BYSL (Bystin) in Bos taurus

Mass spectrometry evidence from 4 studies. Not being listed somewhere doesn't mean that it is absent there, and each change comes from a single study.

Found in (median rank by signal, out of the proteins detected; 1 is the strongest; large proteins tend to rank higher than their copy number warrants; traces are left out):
myoblasts	rank 1900 of 4800 (1 study)
blastocyst	rank 1400 of 2300 (1 study)
MDBK cells (Bos taurus with Caprine alphaherpesvirus 1)	rank 2100 of 3100 (1 study)
MDBK cells	rank 2100 of 3100 (1 study)

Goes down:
primary bovine myoblast lines derived from skeletal muscle and expanded in culture; conventional differentiation medium vs undifferentiated myoblasts in myoblast medium: 1.8x (n=2)

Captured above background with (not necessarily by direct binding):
immunoprecipitates from bovine testis; anti-alpha4s pull-down vs OX8 control antibody pull-down: 18x (n=4)